# Anionic metabolites of mouse soleus muscle on a control diet (HILIC negative mode)

The soleus is a slow-twitch, oxidative muscle rich in mitochondria and intramuscular lipid. It was collected from young adult male C57BL/6J mice on a purified control diet, the reference group in a study of methionine and cysteine restriction. Cold methanol, acetonitrile and water extracts of cryo-ground tissue were run on hydrophilic interaction chromatography with negative-ion mass spectrometry.

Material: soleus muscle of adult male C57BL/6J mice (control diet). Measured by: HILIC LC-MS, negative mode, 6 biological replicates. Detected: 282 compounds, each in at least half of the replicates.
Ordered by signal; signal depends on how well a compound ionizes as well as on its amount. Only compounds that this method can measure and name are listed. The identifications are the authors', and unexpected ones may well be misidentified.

• Taurine
• FA 18:1
• FA 18:2
• Alanine
• Malic acid
• FA 16:1
• Methylmalonic acid
• FA 22:6
• Succinic acid
• Creatine
• FA 20:4
• Myristic acid
• Glutamic acid
• Pyruvic acid
• Hexose phosphate
• Glutamine
• Homocarnosine or Anserine
• FA 18:3
• Citric acid
• ATP
• Fumaric acid
• IMP
• FA 22:5
• Phosphocreatine
• Aspartic acid
• Glycerol 3-phosphate
• FA 15:0
• FA 20:1
• Galactose or myo-Inositol
• FA 17:0
• FA 20:3
• Indoleacetaldehyde
• FA 14:1
• 2-Hydroxyvaleric acid
• Cholesterol sulfate
• Citramalic acid
• AMP
• FA 22:4
• Pyrophosphate
• FA 20:2
• Pyroglutamic acid
• Adenine
• FA 17:1
• NAD+
• FA 15:2
• Allantoin
• Glucose
• Inosine
• Valine
• ADP
• Uridine
• FA 14:2
• FA 13:0
• N-Acetylaspartic acid
• FA 16:2
• Adenosine
• Phenylalanine
• Threonic acid
• 4-Hydroxybenzaldehyde
• Dimethylglycine or GABA
• N-Palmitoyl taurine
• Glycine
• Indoxyl sulfate
• FA 18:4
• Serine
• Undecanoic acid
• Pantothenic acid
• Phosphoethanolamine
• Proline
• FA 19:0
• Aconitic acid
• FA 19:1
• N-Oleoyl taurine
• ADP-ribose
• Homoserine or Threonine
• Hypoxanthine
• N-Linoleoyl taurine
• N-Stearoyl taurine
• Taurocyamine
• Malonic acid
• Nicotinamide
• UDP-N-acetylglucosamine
• 2-Deoxyglucose or Fucose
• Citraconic acid
• Citrulline
• FA 22:1
• N-Acetylaspartylglutamic acid
• Thymidine
• Lysine
• Fructose 1,6-bisphosphate
• Arginine
• 2-Oxoglutaric acid
• FA 15:1
• 2-Hydroxycaproic acid
• FA 24:6
• UDP-glucose
• Erythrose 4-phosphate
• UTP
• Asparagine
• Glucosamine 6-phosphate
• CDP-ethanolamine
• Dihydrouracil
• Fucose 1-phosphate
• Thiamine monophosphate
• 2-Hydroxyadipic acid
• Hexanoylglycine
• Methylhistidine
• Ribose 5-phosphate
• GMP
• 3-Hydroxy-3-methylglutaric acid
• Glyceraldehyde 3-phosphate or Dihydroxyacetone phosphate
• Urocanic acid
• UMP
• Tryptophan
• Acetylglycine
• CAR 26:0
• N-Acetylserine
• Lumichrome
• FA 24:1
• Hydroxypyruvic acid
• FA 17:2
• Glycolic acid
• 3-Methylglutaconic acid
• Glutaric acid
• Cytidine
• Deoxyuridine
• Glutathione disulfide
• 5-Aminolevulinic acid or Propionylglycine
• Uracil
• 3-Methylindole
• FA 24:5
• CAR 28:0
• FA 22:3
• Taurodeoxycholic acid
• Glyceric acid
• Cinnamic acid
• FA 21:1
• Acetoin
• 2-Aminooctanoic acid
• Sucrose
• FA 22:2
• N-Glycolylneuraminic acid
• Ornithine
• Oleoyl ethanolamide
• CMP-N-acetylneuraminic acid
• FA 19:2
• Guanosine
• Phosphoenolpyruvic acid
• Dimethylmalonic acid
• 5'-Methylthioadenosine
• UDP
• Aminoadipic acid
• Indole-3-carboxylic acid or 2-Indolecarboxylic acid
• Glutathione
• Ribitol
• Glycerophosphocholine
• Tyrosine
• CMP
• CAR 16:0
• Sphingosine
• Acetylcarnitine
• Capryloylglycine
• FA 24:2
• Argininosuccinic acid
• Methylcitric acid
• Sphingosine 20:1
• Acetylphosphate
• Ophthalmic acid
• O-Acetylserine
• NADP+
• CAR 18:1
• Lactose
• CTP
• Mannitol 1-phosphate
• Methyl glucoside
• Ureidopropionic acid
• Tauroursodeoxycholic acid
• Sphingosine 1-phosphate
• Butyrylglycine
• CAR 18:2
• Arabinose
• FAD
• Pipecolic acid
• GTP
• UDP-glucuronic acid
• Thymine
• Dihydroxybenzoic acid
• GDP-mannose
• Homocysteic acid
• CAR 16:1
• N-Acetyllysine or N6-Acetyllysine
• Thiamine pyrophosphate
• Cortisol
• Adenosine 2',3'-cyclic phosphate
• Deoxycytidine
• N-Acetylglutamine
• CAR 14:0
• Tetrahydrocortisone
• 3-Methyladipic acid
• FA 26:5
• Acetyl-CoA
• Stachyose
• FA 23:1
• 3-Deoxy-D-glycero-D-galacto-2-nonulosonic acid
• Indolelactic acid
• N-Glutamyl taurine
• N-Formylmethionine
• N-Acetylasparagine
• Phosphoserine
• GDP
• Oxaloacetic acid
• Hypotaurine
• Galacturonic acid
• N-Acetylornithine
• CDP
• Glucosamine 6-sulfate
• Tricarballylic acid
• Diaminopimelic acid
• Raffinose
• FA 26:4
• Cholic acid
• 2-Oxoadipic acid
• CAR 14:1
• Xylose
• N-Acetylneuraminic acid
• Cytosine
• 5-Keto-gluconic acid
• Lithocholic acid
• ADP-glucose
• Indole-3-acetamide
• Pyridoxamine 5'-phosphate
• N-Lignoceryl taurine
• Biotin
• CAR 3:1
• 2,3-Bisphosphoglyceric acid
• Muramic acid
• Mesoxalic acid
• 3-Nitrotyrosine
• CAR 16:2
• S-Adenosylhomocysteine
• Orotic acid
• CAR 12:0
• Methionine sulfoxide
• Glycylproline
• Cysteine-glutathione disulfide
• Methylimidazoleacetic acid
• 6-Phosphogluconic acid
• Mevalonic acid
• Glycerol
• IDP
• Guanidoacetic acid
• Indole-3-propionic acid
• Homocitrulline
• CAR 15:0
• Carnitine
• Fucitol
• CAR 18:0
• FA 26:6
• 1-Pyrroline-5-carboxylic acid
• Xanthurenic acid
• CAR 10:0
• Ribothymidine
• dAMP
• Carbamoyl phosphate
• CAR 14:2
• N-alpha-Acetylarginine
• Threitol
• Pterin
• Glucosamine
• 4-Trimethylammoniobutanoic acid
• Trehalose 6-phosphate
• FMN
• Carbamoylaspartic acid
• Tryptophanol
• Thiamine
• Pyridoxal 5'-phosphate
• Saccharopine
• SM 18:1;O2/18:0
• Mevalonic acid 5-phosphate
• Cystine
• 5-Hydroxytryptophan
• Xanthylic acid

After taurine, unesterified fatty acids such as oleic, linoleic, palmitoleic and docosahexaenoic acid are among the strongest signals, in line with the lipid-oxidising nature of slow muscle. Intermuscular fat attached during dissection could add to these fatty acids. Citric acid cycle intermediates such as malate, succinate and citrate are also prominent.